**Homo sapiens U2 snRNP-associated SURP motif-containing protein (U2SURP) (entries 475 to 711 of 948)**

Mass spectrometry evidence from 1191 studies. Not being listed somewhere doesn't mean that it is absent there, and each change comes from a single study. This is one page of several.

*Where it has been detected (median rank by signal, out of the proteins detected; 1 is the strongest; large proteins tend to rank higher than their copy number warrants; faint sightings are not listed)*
- hepatocyte spheroids [rank 1200 of 3100 (1 study)]
- HPAC cells [rank 1700 of 6100 (1 study)]
- Capan-2 cells [rank 1300 of 3700 (2 studies, 1300 to 1400)]
- dermal fibroblasts [rank 1700 of 5800 (6 studies, 1400 to 2800)]
- ovarian carcinoma [rank 1400 of 4400 (1 study)]
- esophagus [rank 1700 of 5900 (2 studies, 1100 to 2300)]
- SK-HEP-1 cells [rank 1300 of 3600 (1 study)]
- IGROV1 cells [rank 1600 of 5200 (1 study)]
- HUVEC [rank 1800 of 6500 (5 studies, 760 to 2400)]
- exocrine pancreas [rank 1700 of 5800 (2 studies, 1100 to 2300)]
- endothelial colony forming cells [rank 2000 of 8300 (1 study)]
- hepatic stellate cells [rank 1800 of 6400 (1 study)]
- BT12 cells [rank 1100 of 2400 (1 study)]
- MDA-MB-415 cells [rank 1400 of 4000 (1 study)]
- NCI-H2030 cells [rank 1700 of 5600 (2 studies, 1500 to 1900)]
- SK-MEL-239 cells [rank 1600 of 4700 (1 study)]
- ReN-derived astrocytes [rank 1100 of 2300 (1 study)]
- iPSC-derived microglia [rank 1900 of 6700 (2 studies, 1600 to 2100)]
- NUGC cells [rank 1100 of 2200 (1 study)]
- pancreatic duct-like organoids [rank 1700 of 5200 (2 studies, 1100 to 2200)]
- bone marrow leukemic blasts [rank 1100 of 2200 (1 study)]
- HFF-1 cells [rank 1600 of 4700 (4 studies, 1000 to 2000)]
- craniopharyngioma [rank 1400 of 3600 (1 study)]
- MKN cells [rank 1100 of 2200 (1 study)]
- bronchoalveolar lavage fluid [rank 1600 of 4600 (1 study)]
- maternal-fetal contact region [rank 810 of 1200 (1 study)]
- 92-1 cells [rank 1300 of 2900 (1 study)]
- iPSC-derived midbrain progenitor cells [rank 1900 of 6700 (1 study)]
- SUIT-2 cells [rank 1200 of 2500 (1 study)]
- cortical organoids [rank 1700 of 4900 (4 studies, 1300 to 1700)]
- mammary epithelial and breast cancer cell lines [rank 1600 of 4300 (1 study)]
- UPMM3 cells [rank 1300 of 3200 (1 study)]
- SU-DIPGXIII cells [rank 1200 of 2600 (1 study)]
- EBC-1 cells [rank 1700 of 5000 (2 studies, 1400 to 1900)]
- Panc 10.05 cells [rank 1800 of 5500 (1 study)]
- iPSC-derived neurons [rank 2000 of 6800 (6 studies, 340 to 3500)]
- bronchial epithelial cells (Homo sapiens with Severe acute respiratory syndrome-related coronavirus) [rank 1800 of 5400 (1 study)]
- HCT-15 cells [rank 1900 of 5900 (2 studies, 1100 to 2600)]
- THP-1 macrophages [rank 1800 of 5200 (8 studies, middle half 1600 to 2100)]
- Huh7 xenograft tumor (Homo sapiens with Mus musculus) [rank 1600 of 4400 (1 study)]
- rectal cancer [rank 1500 of 4000 (1 study)]
- epidermal keratinocytes [rank 1400 of 3400 (2 studies, 1300 to 1600)]
- AsPC-1 cells [rank 1500 of 4000 (3 studies, 1400 to 1600)]
- THP-1 cells (Homo sapiens with Mycobacterium marinum) [rank 1400 of 3100 (1 study)]
- brainstem organoids [rank 1400 of 3000 (1 study)]
- MNT-1 cells [rank 1900 of 5800 (2 studies, 1800 to 2000)]
- intestinal epithelial cell monolayers [rank 1900 of 5500 (1 study)]
- MUTZ-3 cells [rank 1600 of 4200 (1 study)]
- bronchial epithelial cells (Homo sapiens with Severe acute respiratory syndrome coronavirus 2) [rank 1800 of 5400 (1 study)]
- dermal lymphatic endothelial cells [rank 1700 of 4600 (1 study)]
- IMR-32 cells [rank 1400 of 3200 (1 study)]
- brain endothelial cells [rank 2300 of 8500 (1 study)]
- granulosa cells [rank 1700 of 4600 (3 studies, 1700 to 2300)]
- QBI-293 cells [rank 2100 of 7000 (1 study)]
- HFE cells [rank 1000 of 1700 (1 study)]
- H1944 cells [rank 1300 of 2700 (1 study)]
- WM-266-4 cells [rank 1300 of 2500 (1 study)]
- low-density neutrophils [rank 1500 of 3200 (1 study)]
- cardiac microtissue [rank 1500 of 3300 (1 study)]
- ES-2 cells [rank 1800 of 4800 (1 study)]
- oral squamous cell carcinoma [rank 1700 of 4600 (1 study)]
- spleen [rank 1500 of 3200 (1 study)]
- metastatic pancreatic ductal adenocarcinoma tumor [rank 2200 of 7000 (1 study)]
- heart left ventricle [rank 1900 of 5300 (2 studies, 690 to 3100)]
- adrenal gland [rank 2200 of 6900 (2 studies, 2100 to 2200)]
- iPSC-derived dopaminergic neurons [rank 2500 of 8800 (1 study)]
- skin [rank 1700 of 4100 (6 studies, 560 to 3100)]
- liver metastasis [rank 2200 of 7000 (1 study)]
- skin tumor [rank 2100 of 6500 (1 study)]
- UPMD2 cells [rank 1500 of 3200 (1 study)]
- kidney endothelial cells [rank 2500 of 8500 (1 study)]
- hepatocytes [rank 1800 of 4500 (5 studies, 1300 to 3100)]
- aortic smooth muscle cells [rank 1900 of 5300 (1 study)]
- internal thoracic artery endothelial cells [rank 1500 of 3000 (1 study)]
- lung endothelial cells [rank 2500 of 8500 (1 study)]
- podocytes [rank 1400 of 2700 (2 studies, 1100 to 1700)]
- patient-derived glioblastoma cells [rank 1700 of 4100 (1 study)]
- SiHa cells (Homo sapiens with Human papillomavirus type 16) [rank 1700 of 3900 (1 study)]
- pluripotent stem cells [rank 2000 of 5600 (1 study)]
- myotubes [rank 1900 of 4800 (1 study)]
- SCaBER cells [rank 2000 of 5400 (1 study)]
- Huh7 cells (Homo sapiens with Zika virus) [rank 1200 of 1800 (1 study)]
- bronchial epithelial cells [rank 1900 of 4600 (2 studies, 1800 to 1900)]
- OCI cells [rank 1500 of 2900 (1 study)]
- lung [rank 2100 of 5800 (5 studies, 1400 to 2500)]
- differentiated neural progenitor cells [rank 2100 of 5900 (1 study)]
- tonsil [rank 2000 of 5000 (1 study)]
- iPSC-derived cardiomyocytes [rank 2200 of 6200 (5 studies, 1200 to 3700)]
- kidney tubulointerstitium [rank 2300 of 6800 (1 study)]
- HPDE cells [rank 1400 of 2500 (1 study)]
- HGEK-16 gingival keratinocytes [rank 1500 of 3100 (1 study)]
- midbrain organoids [rank 2200 of 6300 (1 study)]
- foreskin fibroblasts [rank 1500 of 3000 (3 studies, 1300 to 2100)]
- aortic endothelial cells [rank 2200 of 6100 (2 studies, 2000 to 2400)]
- Huh7 cells (Homo sapiens with Poliovirus) [rank 1200 of 1800 (1 study)]
- OVSAHO cells [rank 2000 of 5000 (1 study)]
- coronary artery endothelial cells [rank 1800 of 3900 (2 studies, 1600 to 2000)]
- UPMM2 cells [rank 1500 of 3000 (1 study)]
- stratum corneum [rank 1700 of 3500 (1 study)]
- H1688 cells [rank 1300 of 2200 (1 study)]
- CaOV3 cells [rank 2000 of 5000 (1 study)]
- adipose-derived stem cells [rank 1600 of 3100 (1 study)]
- iPSC-derived cardiomyocyte differentiation culture [rank 1900 of 4400 (1 study)]
- QH cells [rank 1700 of 3500 (1 study)]
- meninges [rank 1600 of 3100 (1 study)]
- blastocyst [rank 2200 of 5800 (1 study)]
- skin fibroblasts [rank 1900 of 4400 (7 studies, 1300 to 2300)]
- mature monocyte-derived dendritic cells [rank 1800 of 3800 (1 study)]
- KGN cells [rank 1900 of 4100 (3 studies, 1600 to 3400)]
- PC-3 and PC-3M cells [rank 1500 of 2600 (1 study)]
- HEK293A cells [rank 1900 of 4400 (1 study)]
- UMRC-2 cells [rank 1400 of 2400 (1 study)]
- cancer-associated fibroblasts [rank 2400 of 6700 (2 studies, 2400 to 2500)]
- OMM2.5 cells [rank 1700 of 3400 (1 study)]
- liver endothelial cells [rank 2800 of 8400 (1 study)]
- NIH:OVCAR-3 cells [rank 2100 of 4900 (1 study)]
- cardiac endothelial cells [rank 2800 of 8400 (1 study)]
- HK-2 cells [rank 2000 of 4600 (2 studies, 1900 to 2200)]
- Purkinje cells [rank 1800 of 3400 (1 study)]
- brain [rank 2200 of 5100 (3 studies, 2100 to 2900)]
- colon [rank 2000 of 4400 (5 studies, 1300 to 3000)]
- CD4+ CAR-T cells [rank 2200 of 5100 (1 study)]
- blood outgrowth endothelial cells [rank 2800 of 8300 (1 study)]
- HGEK-16 gingival keratinocytes (Homo sapiens with Aggregatibacter aphrophilus with Aggregatibacter actinomycetemcomitans) [rank 1800 of 3300 (1 study)]
- pancreatic ductal adenocarcinoma xenograft (Homo sapiens with Mus musculus) [rank 1600 of 2800 (1 study)]
- colon mucosa [rank 2100 of 4600 (2 studies, 2000 to 2100)]
- triple-negative breast cancer cells [rank 1500 of 2300 (1 study)]
- bone marrow mesenchymal progenitor cells [rank 1800 of 3500 (1 study)]
- gingival fibroblasts (Homo sapiens with Human alphaherpesvirus 1) [rank 2200 of 5200 (1 study)]
- dentate gyrus [rank 2200 of 4900 (1 study)]
- cardiac organoids [rank 2300 of 5200 (2 studies, 1300 to 3200)]
- exocrine pancreas parenchyma [rank 2400 of 5900 (1 study)]
- macrophages [rank 1900 of 3600 (2 studies, 1600 to 2200)]
- coronary artery smooth muscle cells [rank 2000 of 4000 (1 study)]
- skeletal muscle fibers [rank 1800 of 3200 (1 study)]
- monocyte-derived dendritic cells [rank 1500 of 2100 (1 study)]
- mature monocyte-derived dendritic cells (Homo sapiens with human herpesvirus 1) [rank 1900 of 3800 (1 study)]
- breast [rank 2600 of 6600 (2 studies, 1200 to 3900)]
- prefrontal cortex [rank 2900 of 8500 (1 study)]
- pancreatic stellate cells [rank 2100 of 4200 (1 study)]
- monocyte-derived mature dendritic cells [rank 2000 of 3900 (1 study)]
- KURAMOCHI cells [rank 2300 of 5100 (1 study)]
- synovial fibroblasts [rank 2500 of 6000 (1 study)]
- synovial membrane [rank 2700 of 7000 (1 study)]
- melanoma [rank 2800 of 7300 (3 studies, 2000 to 3200)]
- RERF-LC-KJ cells [rank 1900 of 3300 (1 study)]
- HGEK-16 gingival keratinocytes (Homo sapiens with Aggregatibacter aphrophilus) [rank 1900 of 3300 (1 study)]
- intrahepatic cholangiocarcinoma cell lines [rank 1700 of 2700 (1 study)]
- blood neutrophils [rank 2100 of 4300 (5 studies, 1900 to 2200)]
- placental villi [rank 1900 of 3200 (1 study)]
- teratoma [rank 1900 of 3400 (1 study)]
- pancreatic tumor epithelium [rank 1800 of 3200 (1 study)]
- liver spheroids [rank 2500 of 5900 (1 study)]
- nasal epithelium ALI culture [rank 2200 of 4300 (1 study)]
- trophectoderm stem cells [rank 1800 of 3000 (1 study)]
- pancreatic cancer cell lines [rank 2000 of 3500 (1 study)]
- skin-derived mast cells [rank 2200 of 4100 (1 study)]
- PL45 cells [rank 1700 of 2500 (1 study)]
- lung microvascular endothelial cells [rank 2300 of 4600 (1 study)]
- H4 neuroglioma cells [rank 2000 of 3500 (1 study)]
- head and neck squamous cell carcinoma tumor [rank 3300 of 9200 (1 study)]
- monocyte-derived mature dendritic cells (Homo sapiens with Human alphaherpesvirus 1) [rank 2100 of 3900 (1 study)]
- intestine [rank 1700 of 2600 (1 study)]
- choroid plexus organoids [rank 2700 of 6300 (1 study)]
- monocyte-derived macrophages [rank 2600 of 5800 (5 studies, 720 to 3400)]
- WI-38 cells [rank 1700 of 2500 (1 study)]
- monocyte-derived mature dendritic cells (Homo sapiens with Human alphaherpesvirus 2) [rank 2100 of 3900 (1 study)]
- nasal epithelium ALI culture (Homo sapiens with Severe acute respiratory syndrome coronavirus 2) [rank 2300 of 4300 (1 study)]
- SK-N-SH cells [rank 2000 of 3300 (1 study)]
- LX-2 cells [rank 3000 of 7300 (2 studies, 2700 to 3200)]
- mature monocyte-derived dendritic cells (Homo sapiens with human herpesvirus 2) [rank 2100 of 3800 (1 study)]
- jejunal enteroids [rank 2800 of 6700 (1 study)]
- frontal lobe [rank 1900 of 3000 (1 study)]
- lung tumor [rank 2400 of 4700 (5 studies, 1800 to 2600)]
- epidermis of skin equivalent [rank 2100 of 3700 (1 study)]
- esophageal epithelium [rank 1700 of 2500 (1 study)]
- CHLA-266 cells [rank 1800 of 2700 (1 study)]
- skeletal muscle myotubes [rank 2100 of 3400 (2 studies, 1900 to 2300)]
- 3D bone model [rank 2000 of 3300 (1 study)]
- bone marrow mesenchymal stromal cells [rank 2500 of 4800 (2 studies)]
- C3A cells [rank 2100 of 3400 (1 study)]
- endometrium [rank 2200 of 4000 (1 study)]
- intestinal organoid monolayers (Homo sapiens with microbial community) [rank 2900 of 6300 (1 study)]
- liver [rank 2500 of 4800 (14 studies, middle half 2100 to 2900)]
- H226 cells [rank 2000 of 3100 (1 study)]
- neuroepithelial stem cells [rank 2100 of 3200 (1 study)]
- CD8+ T cell clones [rank 1900 of 2800 (1 study)]
- cerebellum [rank 2200 of 3700 (3 studies, 1500 to 2300)]
- placental villi (Homo sapiens with Zika virus) [rank 2100 of 3200 (1 study)]
- skin organoid epidermis [rank 3100 of 7100 (1 study)]
- iPSC-derived midbrain dopaminergic neurons [rank 3100 of 6800 (2 studies, 2800 to 3300)]
- HFF-1 cells (Homo sapiens with Monkeypox virus) [rank 2100 of 3000 (1 study)]
- HGEK-16 gingival keratinocytes (Homo sapiens with Aggregatibacter actinomycetemcomitans) [rank 2200 of 3300 (1 study)]
- LGG275 astrocytoma cells [rank 2700 of 5300 (1 study)]
- IMR-90 cells [rank 3300 of 7500 (1 study)]
- microglia [rank 3300 of 7200 (1 study)]
- white matter [rank 3200 of 6900 (1 study)]
- myoblasts [rank 2200 of 3400 (1 study)]
- olfactory mucosa [rank 2200 of 3300 (1 study)]
- neutrophils [rank 2500 of 3900 (2 studies, 1800 to 3100)]
- myoblasts (Homo sapiens with Zika virus) [rank 2300 of 3300 (1 study)]
- HCC1937 cells [rank 2500 of 4100 (1 study)]
- honeycomb cyst airway [rank 2400 of 3500 (1 study)]
- kidney [rank 2800 of 4500 (3 studies, 1700 to 3500)]
- left ventricle [rank 3200 of 6200 (3 studies, 3200 to 4500)]
- bile duct [rank 2800 of 4600 (1 study)]
- left atrium [rank 3000 of 5300 (1 study)]
- SCC13 cells [rank 2700 of 4400 (1 study)]
- luminal progenitor cells [rank 3200 of 5800 (1 study)]
- cerebral cortex [rank 3200 of 6100 (2 studies, 3000 to 3500)]
- jejunal mucosa [rank 3300 of 6400 (1 study)]
- right atrium [rank 3000 of 5300 (1 study)]
- anterior lens capsule [rank 3100 of 5500 (1 study)]
- dental pulp stem cells [rank 2800 of 4400 (1 study)]
- intracellular in epithelial cells (Pseudomonas aeruginosa with Homo sapiens) [rank 2800 of 4200 (1 study)]
- pancreatic stroma [rank 3100 of 5300 (1 study)]
- 2-cell embryo [rank 3400 of 6100 (1 study)]
- thoracic aorta [rank 3600 of 6800 (1 study)]
- urinary bladder [rank 3000 of 4600 (1 study)]
- cultured adipocytes [rank 3500 of 6000 (1 study)]
- jejunal enterocytes [rank 3600 of 6200 (1 study)]
- temporal cortex [rank 3700 of 5300 (1 study)]
- myocardium [rank 4100 of 6000 (1 study)]

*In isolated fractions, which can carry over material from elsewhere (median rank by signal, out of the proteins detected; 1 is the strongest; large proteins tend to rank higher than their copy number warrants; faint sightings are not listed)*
- KU812 cells, RNA-binding proteome [rank 52 of 1400 (1 study)]
- Huh7 cells, nucleus [rank 120 of 4200 (1 study)]
- MEG-01 cells, secretome [rank 96 of 2300 (1 study)]
- RPE1 cells, chromatin [rank 180 of 4600 (1 study)]
- HAP1 cells, nucleus [rank 160 of 2400 (1 study)]
- MCF-12F cells, mitochondria [rank 150 of 2100 (1 study)]
- HEK293F cells, nucleus [rank 240 of 5100 (1 study)]
- ASC52telo cells, extracellular vesicles [rank 260 of 3700 (1 study)]
- REH cells, nucleus [rank 170 of 1400 (1 study)]
- Jurkat cells, extracellular vesicles [rank 280 of 3600 (1 study)]
- KBM-7 cells, chromatin [rank 270 of 3200 (1 study)]
- Jurkat cells, nucleus [rank 210 of 1900 (1 study)]
- MDA-MB-231 cells, mitochondria [rank 220 of 2100 (1 study)]
- HEK293 cells, chromatin [rank 350 of 4500 (1 study)]